**Pseudomonas aeruginosa ribF (Riboflavin biosynthesis protein)**

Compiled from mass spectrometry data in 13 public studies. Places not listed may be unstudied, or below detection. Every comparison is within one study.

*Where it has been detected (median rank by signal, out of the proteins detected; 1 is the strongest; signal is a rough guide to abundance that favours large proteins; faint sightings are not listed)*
- cultured cells (Pseudomonas aeruginosa with Pseudomonas phage WCHPA-P1): rank 530 of 3400 (1 study)
- cultured cells (Pseudomonas aeruginosa with Pseudomonas phage phiKZ): rank 1000 of 3000 (2 studies, 590 to 1500)
- cultured cells: rank 1400 of 3000 (11 studies, middle half 1200 to 1600)
- intracellular in epithelial cells (Pseudomonas aeruginosa with Homo sapiens): rank 2800 of 4200 (1 study)

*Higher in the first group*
- Pseudomonas aeruginosa clinical isolate LESB58 grown in cation-adjusted Mueller-Hinton broth; hydrogen peroxide (2 h) vs untreated 2 h control: 1.5x (n=4)

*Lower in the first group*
- Pseudomonas aeruginosa clinical isolate LESB58 grown in cation-adjusted Mueller-Hinton broth; carbenicillin (4 h) vs untreated 4 h control: 2.1x (n=4)